AIM41 Altered inheritance of mitochondria protein 41, mitochondrial in Saccharomyces cerevisiae

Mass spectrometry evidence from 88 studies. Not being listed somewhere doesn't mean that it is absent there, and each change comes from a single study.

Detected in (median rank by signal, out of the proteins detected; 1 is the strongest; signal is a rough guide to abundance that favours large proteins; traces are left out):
colonies	no. 330 of 2500 (1 study)
meiotic cells	no. 780 of 2600 (1 study)
cultured cells	no. 970 of 3200 (71 studies, middle half 650 to 1400)

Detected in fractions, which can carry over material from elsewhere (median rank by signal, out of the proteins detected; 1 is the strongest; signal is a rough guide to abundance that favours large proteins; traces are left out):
cultured cells, mitochondria	no. 250 of 2600 (7 studies, 91 to 520)
cultured cells, vacuoles	no. 340 of 2100 (1 study)
cultured cells, nucleus	no. 910 of 3300 (1 study)
cultured cells, 3,000 g pellet	no. 1100 of 3900 (1 study)

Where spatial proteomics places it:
mitochondrion	yeast cells

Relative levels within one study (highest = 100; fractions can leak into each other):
fractions of cultured cells: 30 kDa filter retentate 100, 100 kDa filter retentate 31, 50 kDa filter retentate 26
fractions of cultured cells: 3,000 g pellet 100, 1,000 g pellet 78, 6,000 g pellet 23

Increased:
stationary phase vs logarithmic phase, both in YPD medium, in Saccharomyces cerevisiae cells: 11x (n=2)
tunicamycin (4 h) vs untreated, in wild-type Saccharomyces cerevisiae cells grown in SCD medium: 2.6x (n=4)
rpn4 deletion vs wild type, both untreated, in wild-type Saccharomyces cerevisiae cells grown in SCD medium: 1.5x (n=4)
tunicamycin (4 h) vs untreated, in rpn4 deletion cells, in wild-type Saccharomyces cerevisiae cells grown in SCD medium: 1.8x (n=4)
2 h glycerol at 37°C vs glucose, wild type, in Saccharomyces cerevisiae BY4741 cells: 1.7x (n=4)
2 ug/ml tunicamycin (3 h) vs untreated, in whole-cell homogenate of Saccharomyces cerevisiae (strain SSY122) cells grown in SCD medium: 1.7x (n=3)
ethanol vs glucose as carbon source, wild type, in Saccharomyces cerevisiae cells: 13x (n=4)
oleate vs glucose as carbon source, in whole cells of Saccharomyces cerevisiae strain BY4741: 2.7x (n=4)

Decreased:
2 h recovery vs YPE growth, wild type, in Saccharomyces cerevisiae cells: 2.3x (n=3)
atg13 deletion vs wild type, both under nitrogen starvation, in Saccharomyces cerevisiae W303-derived yeast cells: 1.7x (n=3)
atg13 pho81 double deletion vs wild type, both under nitrogen starvation, in Saccharomyces cerevisiae W303-derived yeast cells: 1.7x (n=3)
prior heat shock vs no heat shock, 1 h glucose starvation, in haploid Saccharomyces cerevisiae cells grown in SCD medium: 1.8x (n=4)
prior heat shock vs no heat shock, 1 h glucose starvation with antimycin A, in haploid Saccharomyces cerevisiae cells grown in SCD medium: 3x (n=4)
prior heat shock vs no heat shock, 20 h glucose starvation with antimycin A, in haploid Saccharomyces cerevisiae cells grown in SCD medium: 2.8x (n=4)
37 °C vs 23 °C in wild type, in mitochondria isolated from Saccharomyces cerevisiae YPH499 cells: 2x (n=4)

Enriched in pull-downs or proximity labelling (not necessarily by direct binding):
DestniID-Odc1 proximity labeling vs empty-vector control, in streptavidin pull-downs of desthiobiotin-labeled proteins from Saccharomyces cerevisiae cells: quantified only in DestniID-Odc1 (n=3)

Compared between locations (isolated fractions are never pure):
Elo3-isolated ER membranes vs whole cell lysate, in Saccharomyces cerevisiae cells expressing Elo3 bait grown in SCD complete medium: 4.7x lower (n=3)